Homo sapiens MAL2 Protein MAL2

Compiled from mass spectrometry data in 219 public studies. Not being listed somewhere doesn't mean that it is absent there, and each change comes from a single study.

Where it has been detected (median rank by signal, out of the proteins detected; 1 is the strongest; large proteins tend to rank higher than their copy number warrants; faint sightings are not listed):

SW1463 cells: #130 of 8600 (1 study)
AGS cells: #120 of 5300 (3 studies, 93 to 290)
gastric tumor tissue: #75 of 1500 (1 study)
SK-BR-3 cells: #200 of 4500 (2 studies, 190 to 200)
glomeruli: #120 of 1600 (3 studies, 83 to 880)
H441 cells: #250 of 5500 (2 studies, 160 to 330)
amniotic fluid cells: #190 of 2700 (1 study)
CaOV3 cells: #300 of 5000 (1 study)
skin organoid epidermis: #410 of 7100 (1 study)
colon goblet cells: #410 of 6800 (1 study)
A431 cells: #410 of 6200 (4 studies, 260 to 1800)
bile duct: #370 of 4600 (1 study)
cerebral cortex: #350 of 3700 (3 studies, 340 to 790)
NIH:OVCAR-3 cells: #560 of 4900 (1 study)
brain: #550 of 4700 (3 studies, 280 to 3100)
SU.86.86 cells: #770 of 7900 (1 study)
lung adenocarcinoma cells: #660 of 5600 (3 studies, 340 to 1200)
IGROV1 cells: #640 of 5200 (1 study)
esophagus: #520 of 3400 (3 studies, 470 to 1000)
transplanted colon organoids: #610 of 4700 (1 study)
thoracic aorta: #750 of 6800 (1 study)
colorectal adenoma: #700 of 5200 (2 studies, 550 to 840)
OVCAR-3 cells: #760 of 6000 (2 studies, 360 to 1100)
HT-29 cells: #790 of 6400 (4 studies, 190 to 2400)
sperm: #670 of 4500 (6 studies, 520 to 1500)
OVSAHO cells: #770 of 5000 (1 study)
bronchoalveolar lavage fluid: #500 of 1800 (1 study)
JHOC-5 cells: #1000 of 6900 (2 studies, 950 to 1100)
HCC1937 cells: #780 of 4100 (1 study)
MCF10A cells: #1100 of 7300 (4 studies, 360 to 2800)
primary hepatocytes: #990 of 5400 (2 studies, 95 to 1900)
UPMM2 cells: #740 of 3000 (1 study)
UPMM3 cells: #780 of 3200 (1 study)
breast: #970 of 5000 (2 studies, 700 to 1200)
pancreatic tumor epithelium: #780 of 3200 (1 study)
glomerulus: #620 of 1800 (4 studies, 70 to 870)
BT-20 cells: #910 of 4000 (1 study)
BT-474 cells: #1200 of 6100 (3 studies, 230 to 2500)
MDA-MB-415 cells: #960 of 4000 (1 study)
22Rv1 cells: #1200 of 6000 (3 studies, 590 to 2100)
MCF7-TR cells: #580 of 1300 (1 study)
induced pluripotent stem cells: #1500 of 8100 (5 studies, 1000 to 6600)
lung tumor: #1400 of 6800 (2 studies, 640 to 2100)
OE19 cells: #990 of 3200 (1 study)
small airway: #900 of 2600 (1 study)
colon organoids: #1500 of 7500 (1 study)
alveoli: #670 of 1400 (1 study)
epithelium overlying fibroblastic foci: #900 of 2500 (1 study)
urine: #910 of 2400 (3 studies, 390 to 1200)
Ishikawa cells: #1200 of 3900 (1 study)
sputum: #840 of 1900 (2 studies, 800 to 880)
NUGC-4 cells: #940 of 2300 (1 study)
HaCaT cells: #1900 of 9000 (2 studies, 470 to 3300)
white matter: #1000 of 2600 (1 study)
DLD-1 cells: #1600 of 6600 (5 studies, 570 to 3100)
cerebellum: #1200 of 3300 (2 studies, 430 to 1900)
honeycomb cyst airway: #1300 of 3500 (1 study)
kidney: #1300 of 3600 (2 studies, 1200 to 1400)
gastric tumor stroma: #850 of 1500 (1 study)
middle temporal gyrus: #1200 of 3200 (1 study)
KURAMOCHI cells: #1600 of 5100 (1 study)
lung airway cells: #850 of 1500 (1 study)
HCT116 cells: #1700 of 6000 (10 studies, middle half 1300 to 3100)
RMG-1 cells: #1100 of 2500 (1 study)
pancreas: #1700 of 5500 (2 studies, 260 to 3100)
enteroids: #1800 of 6300 (1 study)
HepG2 cells: #1900 of 7000 (12 studies, middle half 1700 to 2200)
LNCaP cells: #1800 of 6300 (3 studies, 1400 to 3800)
tear fluid: #1200 of 2700 (2 studies, 1000 to 1400)
liver: #1700 of 4800 (12 studies, middle half 1100 to 2500)
PC-3 cells: #1800 of 5800 (6 studies, 220 to 2600)
NUGC cells: #1200 of 2200 (1 study)
sensorimotor cortex: #1500 of 3200 (1 study)
bile: #1200 of 2000 (2 studies, 1000 to 1400)
hepatocytes: #1800 of 4300 (6 studies, 1600 to 2100)
oral squamous cell carcinoma: #1900 of 4600 (1 study)
organotypic epidermis: #2300 of 6700 (1 study)
VCaP cells: #2300 of 6300 (2 studies, 740 to 3800)
gastric cancer cell lines: #2500 of 7500 (1 study)
premotor cortex: #1800 of 3700 (1 study)
1411H cells: #1300 of 2100 (1 study)
craniopharyngioma: #1800 of 3600 (1 study)
hepatocyte-like cells: #1700 of 3300 (1 study)
LS1034 cells: #2800 of 7900 (1 study)
CFPAC-1 cells: #1400 of 2100 (1 study)
PSN1 cells: #3100 of 8900 (1 study)
ABC-1 cells: #1900 of 3300 (1 study)
iPSC-derived cardiomyocytes: #3500 of 11000 (1 study)
MCF-7 cells: #2500 of 5400 (11 studies, middle half 860 to 3000)
SK-OV-3 cells: #2400 of 4900 (1 study)
intestinal epithelial cell monolayers: #2600 of 5500 (1 study)
embryonic stem cells: #3000 of 7200 (3 studies, 530 to 6300)
pancreatic duct-like organoids: #2300 of 4200 (1 study)
lung: #3400 of 8300 (2 studies, 580 to 6100)
hepatic progenitor cells: #2200 of 3400 (1 study)
ovarian tumor: #3200 of 7300 (3 studies, 870 to 3600)
hepatocyte spheroids: #2400 of 3700 (1 study)
keratinocytes: #2800 of 4300 (1 study)
LNCaP AI cells: #3500 of 6700 (1 study)
T47D cells: #3000 of 4800 (1 study)
pancreatic tumor: #3400 of 5700 (2 studies, 1500 to 5400)
SKOV3-IP1 cells: #3600 of 6300 (1 study)
TT cells: #4100 of 8100 (1 study)
neural stem cells: #4200 of 8400 (2 studies, 3700 to 4700)
KYSE-270 cells: #4500 of 8300 (1 study)
COR-L24 cells: #5400 of 8500 (1 study)
cultured cancer cells: #5500 of 8300 (1 study)
embryoid bodies: #6500 of 9500 (1 study)

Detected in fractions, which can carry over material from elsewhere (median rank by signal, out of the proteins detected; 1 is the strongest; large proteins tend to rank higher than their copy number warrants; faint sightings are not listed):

lung, extracellular vesicles: #34 of 1800 (1 study)
ARPE-19 cells, early endosomes: #120 of 2600 (1 study)
SK-OV-3 cells, extracellular vesicles: #88 of 1200 (1 study)
ARPE-19 cells, late endosomes: #180 of 2400 (1 study)
MCF10A cells, extracellular vesicles: #150 of 1300 (2 studies, 130 to 170)
16HBE14o- cells, extracellular vesicles: #160 of 1200 (1 study)
amniotic fluid, extracellular vesicles: #270 of 3400 (2 studies, 150 to 390)
16HBE14o- cells, microvesicles (Homo sapiens with Mycobacteroides abscessus): #320 of 4500 (1 study)
urine, extracellular vesicles: #190 of 1500 (3 studies, 29 to 220)
16HBE14o- cells, microvesicles: #330 of 3800 (1 study)
brain, extracellular vesicles: #310 of 2400 (2 studies, 240 to 380)
ARPE-19 cells, extracellular vesicles: #260 of 1700 (1 study)
NCI-H358 tumoroids, extracellular matrix extract: #380 of 2500 (1 study)
SK-BR-3 cells, membranes: #430 of 2500 (1 study)
COLO 205 cells, extracellular vesicles: #580 of 2100 (1 study)
angular gyrus, Sarkosyl-soluble fraction: #830 of 4000 (1 study)
HEK293 cells, mitochondria: #1100 of 7000 (2 studies, 1000 to 1200)
HCT116 cells, membranes: #1000 of 3800 (1 study)
HCT116 cells, nucleus: #1400 of 4700 (1 study)

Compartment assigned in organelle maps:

plasma membrane: CFBE41o- cells

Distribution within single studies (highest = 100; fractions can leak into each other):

SK-BR-3 cells 100, HCC1937 cells 48, HCC70 cells 44, HCC1954 cells 40, down to HCC1569 cells 14
hepatocytes 100, hepatic stellate cells 2
SU.86.86 cells 100, TT cells 7, KYSE-270 cells 5, COR-L24 cells 4
SK-BR-3 cells membranes 100, Caco-2 cells membranes 50, PNT2 cells membranes 37
induced pluripotent stem cells 100, iPSC-derived endothelial cells 3
CAL-33 cells 100
adipocytes 100, white adipose tissue 64, stromal vascular fraction 28
Huh7 cells 100, Hep3B cells 75, HepG2 cells 37, HuH-1 cells 18, down to SNU-182 cells 1
NCI-H1437 cells culture medium 100, NCI-H1975 cells culture medium 27, NCI-H23 cells culture medium 9
CaOV3 cells 100, NIH:OVCAR-3 cells 47, IGROV1 cells 41, OVSAHO cells 38, down to SK-OV-3 cells 10
gastric tumor tissue 100, gastric tumor stroma 14
fractions of neural stem cells: nucleus 100, whole 47, cytosol 31
fractions of MDA-MB-231 cells: large extracellular vesicles 100, motile vesicles 84, blebbisomes 7, small extracellular vesicles 3

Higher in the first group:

long-term zinc treatment vs untreated — human 22Rv1 prostate cancer cells — 2.3-fold (n=3)
Y-39983 ROCK inhibitor (1 µM, 48 h) vs vehicle control — human ARPE-19 retinal pigment epithelial cells — 1.6-fold (n=3)
differentiated cells vs stem cells — differentiated epithelial cells of human colon organoids grown in vitro vs stem cells of human colon organoids grown in vitro — 1.7-fold (n=3)
FBL knockdown vs scrambled control, 96 h — cultured human cells — 1.3-fold (n=3)
STM METTL3 inhibitor vs DMSO — cultured human cells — 1.8-fold (n=4)
HNF4A DNA-binding domain deletion vs wild type, at day 16 — immature hepatocytes (day 16 of differentiation) derived from human embryonic stem cells — 2-fold (n=4)
iPSC 201B7 vs parental dermal fibroblasts — human induced pluripotent stem cells 201B7 vs human dermal fibroblasts HDF1388 in culture — quantified only in iPSC (n=3)
day 7 of differentiation vs day 0 iPSCs — human Ff-I01 iPSCs differentiated into hepatocyte-like cells in 2D culture — 1.5-fold (n=3)
day 9 of differentiation vs day 0 iPSCs — human Ff-I01 iPSCs differentiated into hepatocyte-like cells in 2D culture — 2.4-fold (n=3)
day 11 of differentiation vs day 0 iPSCs — human Ff-I01 iPSCs differentiated into hepatocyte-like cells in 2D culture — 2.4-fold (n=3)
day 13 of differentiation vs day 0 iPSCs — human Ff-I01 iPSCs differentiated into hepatocyte-like cells in 2D culture — 2.3-fold (n=3)
day 17 of differentiation vs day 0 iPSCs — human Ff-I01 iPSCs differentiated into hepatocyte-like cells in 2D culture — 2.3-fold (n=2)
erdafitinib-resistant vs parental — human JMSU1 bladder cancer cells — 2.2-fold (n=3)
ruxolitinib vs untreated, both in hypoxia (1% O2) — mitochondria isolated from human MCF-7 cells — 1.6-fold
long-term estrogen-deprived (LTED) vs parental, both serum-starved and unstimulated — human MCF7 breast cancer cells — 2.4-fold (n=3)
tamoxifen-resistant (TAMR) vs parental, both serum-starved and unstimulated — human MCF7 breast cancer cells — 2.3-fold (n=3)
long-term estrogen-deprived (LTED) cells in their own estrogen-free medium vs parental cells in normal medium — human MCF7 breast cancer cells — 1.8-fold (n=3)
long-term zinc treatment vs untreated — human PC-3 prostate cancer cells — 2.2-fold (n=3)
PC3 prostate cancer cells vs benign RWPE-1 cells, both in MEM — human PC3 prostate cancer cells vs human RWPE-1 benign prostate epithelial cells — 3.4-fold (n=3)
10 µM TBBPA vs DMSO (8 days) — in vitro differentiated human SGBS adipocytes — 4.8-fold (n=4)
10 µM TCBPA vs DMSO (8 days) — in vitro differentiated human SGBS adipocytes — 2.7-fold (n=4)
hypoxia vs normoxia, both at pH 6.4 — human SW1222 colorectal cancer cells — 1.7-fold (n=3)

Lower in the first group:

embryoid body differentiation vs undifferentiated stem cells — embryoid bodies differentiated from human H9 embryonic stem cells vs human H9 embryonic stem cells — 1.7-fold (n=3)
gefitinib-resistant HCC827/GR vs parental HCC827 — human HCC827 lung adenocarcinoma cells — 6.6-fold (n=3)
ATPAF1, ATPAF2 and FMC1 triple knockout vs wild type — mitoplasts from human HEK293 cells — 2.4-fold (n=2)
lesional psoriasis skin vs healthy control skin — laser-microdissected inner epidermis (excluding stratum corneum) of human skin biopsies — 1.6-fold (n=8)
iPSC-derived endothelial cells (day 21) vs undifferentiated iPSCs — human iPSC-derived endothelial cells vs human induced pluripotent stem cells — 29-fold (n=3)
passage 0 vs day 17 of differentiation — human induced pluripotent stem cells differentiated into keratinocytes in culture — 7.4-fold (n=5)
HSV-1 (MOI 1, 5 days) vs mock infection — human iPSC-derived (KOLF2.1J) neurons differentiated for 21 days — 1.8-fold (n=3)
hepatocellular carcinoma vs intrahepatic cholangiocarcinoma on normal liver — fresh-frozen tumour tissue from patients with liver or bile duct cancers — 2.6-fold (n=6)
LNCaP prostate cancer cells vs benign RWPE-1 cells, both in MEM — human LNCaP prostate cancer cells vs human RWPE-1 benign prostate epithelial cells — 1.8-fold (n=3)
lung tumor vs normal tumor-adjacent tissue — lung tissue of non-small cell lung cancer patients — 2.4-fold (n=25)
interleukin-6 plus acetaminophen vs interleukin-6 alone (6 h) — primary human hepatocytes in culture — 2.5-fold (n=3)
KSFM vs MEM culture medium in RWPE-1 cells — human RWPE-1 benign prostate epithelial cells — 1.7-fold (n=3)
recipients 4 weeks after transplantation vs donors before transplantation — urine of people in living kidney transplantation — 2.3-fold (n=23)
reconditioning with whole blood vs decellularized — tissue-engineered human veins — 1.5-fold (n=15)

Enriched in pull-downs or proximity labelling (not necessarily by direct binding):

EMC1-myc (Bpa variants) pull-down vs empty vector control — anti-myc pull-downs from human HEK293T cells — 3.5-fold (n=4)
Ac4GalNAz-labelled pull-down vs vehicle (DMSO) pull-down — streptavidin pull-downs of newly synthesized extracellular matrix proteins from human NCI-H358 lung carcinoma cells grown in decellularized rat lung scaffolds — 15-fold (n=3)
Ac4GalNAz-labelled pull-down vs vehicle (DMSO) pull-down — streptavidin pull-downs of newly synthesized extracellular matrix proteins from human NCI-H358 lung carcinoma cell tumoroids — 47-fold (n=4)

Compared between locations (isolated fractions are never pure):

primary adipocytes vs stromal vascular fraction — Homo sapiens — 3.6-fold higher (n=7)
density fraction 4 (endo-lysosomal-enriched EVs) vs fraction 1 (plasma membrane-enriched EVs) — extracellular vesicles isolated by density gradient from postmortem brain tissue of individuals with Alzheimer's disease — 1.7-fold lower (n=8)
density fraction 7 (mitochondria-enriched EVs) vs fraction 4 (endo-lysosomal-enriched EVs) — extracellular vesicles isolated by density gradient from postmortem brain tissue of individuals with Alzheimer's disease — 1.9-fold lower (n=8)
isolated cerebral vessels vs bulk cortical tissue — cortical brain tissue of healthy adult humans — 3.4-fold lower (n=4)
cultured fibroblasts vs cultured keratinocytes — Homo sapiens — quantified only in keratinocytes (n=5)
fibroblastic foci vs IPF alveoli — laser-capture microdissected formalin-fixed lung tissue from humans — 8.7-fold lower (n=12)
tumor cell regions vs cancer-associated fibroblast regions — Homo sapiens — 6.8-fold higher (n=3)
hepatic stellate cells vs hepatocytes — Homo sapiens — 37-fold lower (n=3)
HepG2 cells vs PH5CH hepatocytes — Homo sapiens — quantified only in HepG2 (n=3)
HUVECs vs iPSCs — Homo sapiens — quantified only in iPSC (n=3)
KURAMOCHI vs OVSAHO cells — Homo sapiens — 2.2-fold lower (n=6)
KURAMOCHI vs NIHOVCAR3 cells — Homo sapiens — 2.7-fold lower (n=6)
KURAMOCHI vs CAOV3 cells — Homo sapiens — 5.8-fold lower (n=6)
liver sinusoidal endothelial cells vs hepatocytes — Homo sapiens — quantified only in Hepatocytes (n=3)
MoVes vs small EVs — extracellular vesicles from human MDA-MB-231 breast cancer cells — 26-fold higher (n=3)
nucleus vs whole cell input — human neural stem cells — 2.1-fold higher (n=4)
nucleus vs cytosol — human neural stem cells — 3.2-fold higher (n=4)
whole adipose tissue vs stromal vascular fraction — Homo sapiens — 2.3-fold higher (n=7)
white matter vs cortex in control brain — laser-microdissected formalin-fixed post-mortem human brain tissue — 3.3-fold lower (n=3)

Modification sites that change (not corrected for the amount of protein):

S2 phosphorylation (Q969L2): cisplatin for 24 h vs untreated, V5-CT45 cells — human OVCAR5 ovarian cancer cells — 2-fold lower (n=4)
S7 phosphorylation (Q969L2): cisplatin for 24 h vs untreated, V5 control cells — human OVCAR5 ovarian cancer cells — quantified only in V5 cisplatin 24h (n=4)